**Carbohydrate sulfotransferase 15 (CHST15), Homo sapiens [Q7LFX5]**

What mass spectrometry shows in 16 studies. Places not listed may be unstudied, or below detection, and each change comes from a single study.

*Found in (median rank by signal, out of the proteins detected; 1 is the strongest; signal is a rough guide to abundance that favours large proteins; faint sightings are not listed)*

cerebrospinal fluid [#720 of 1300 (5 studies, 560 to 1000)]
MDA-MB-231 cells [#5700 of 9400 (1 study)]

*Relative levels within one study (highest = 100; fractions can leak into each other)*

SUP-B15 cells 100, RCH-ACV cells 51, Kasumi-2 cells 46, COG-LL-355h cells 41, down to MOLT-13 cells 4

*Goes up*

palbociclib (7 days) vs DMSO, in serum-containing medium [human MDA-MB-231 breast cancer cells]: 1.4x (n=2)
palbociclib (7 days) vs DMSO, serum-free medium for the last 24 h [human MDA-MB-231 breast cancer cells]: 1.3x (n=3)
YKL-06-102 (24 h) vs DMSO [human MM.1S multiple myeloma cells]: 1.7x (n=2)

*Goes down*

triple-negative breast tumor vs matched adjacent non-tumor tissue [surgically resected breast tissue from patients with triple-negative breast cancer]: 3.4x (n=9)
H1N1 (MOI 5, 48 h) vs mock infection [human iPSC-derived (KOLF2.1J) neurons differentiated for 21 days]: quantified only in mock 48 h (n=3)
HSV-1 (MOI 0.1, 5 days) vs mock infection [human iPSC-derived (KOLF2.1J) neurons differentiated for 21 days]: quantified only in mock 5 d (n=3)
large cell neuroendocrine carcinoma vs adenocarcinoma [early-stage non-small cell lung cancer tumours]: 1.4x (n=10)
IFN-γ (24 h) vs no IFN-γ, both with negative control siRNA [human NCI-H1944 lung adenocarcinoma cells]: 1.5x (n=3)
IFN-γ (48 h) vs no IFN-γ, both with negative control siRNA [human NCI-H1944 lung adenocarcinoma cells]: 2.2x (n=3)
IFN-γ (24 h) vs no IFN-γ, both with PTP4A1 siRNA [human NCI-H1944 lung adenocarcinoma cells]: 1.3x (n=3)
IFN-γ (48 h) vs no IFN-γ, both with PTP4A1 siRNA [human NCI-H1944 lung adenocarcinoma cells]: 1.4x (n=3)
MVA infection (4 h) vs mock-infected (4 h) [PMA-differentiated human THP-1 macrophages]: 1.9x (n=2)
MVA infection (12 h) vs mock-infected (12 h) [PMA-differentiated human THP-1 macrophages]: 3.1x (n=2)
MVA infection with cytosine arabinoside (12 h) vs mock-infected (12 h) [PMA-differentiated human THP-1 macrophages]: 3.1x (n=2)
heat-inactivated MVA (12 h) vs mock-infected (12 h) [PMA-differentiated human THP-1 macrophages]: 1.4x (n=2)
reconditioning with whole blood vs decellularized [tissue-engineered human veins]: 1.4x (n=15)

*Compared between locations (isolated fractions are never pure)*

extracellular vesicles vs input CSF [Homo sapiens cerebrospinal fluid]: 13x higher (n=2, technical repeats)